Title: CHLRE_09g411900v5 – Serine hydroxymethyltransferase in Chlamydomonas reinhardtii

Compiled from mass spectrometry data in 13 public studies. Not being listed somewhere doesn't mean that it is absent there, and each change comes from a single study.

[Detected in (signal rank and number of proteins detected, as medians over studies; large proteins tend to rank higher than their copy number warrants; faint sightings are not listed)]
* cultured cells; rank 270 of 2600 (12 studies, middle half 230 to 380)

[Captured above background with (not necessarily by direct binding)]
* anti-HA pull-downs of plastid ribosomes (uL5c-HA) from Chlamydomonas reinhardtii CC-1690 cells vs anti-HA pull-downs from Chlamydomonas reinhardtii CC-1690 cells without HA-tagged protein; uL5c-HA pull-down vs untagged control, both at 25 °C: 25x (n=3)
* anti-HA pull-downs of plastid ribosomes (uL5c-HA) from Chlamydomonas reinhardtii CC-1690 cells vs anti-HA pull-downs from Chlamydomonas reinhardtii CC-1690 cells without HA-tagged protein; uL5c-HA pull-down vs untagged control, both after 15 min at 40 °C: 12x (n=3)
* anti-HA pull-downs of plastid ribosomes (uL5c-HA) from Chlamydomonas reinhardtii CC-1690 cells vs anti-HA pull-downs from Chlamydomonas reinhardtii CC-1690 cells without HA-tagged protein; uL5c-HA pull-down vs untagged control, both after 180 min at 40 °C: 18x (n=3)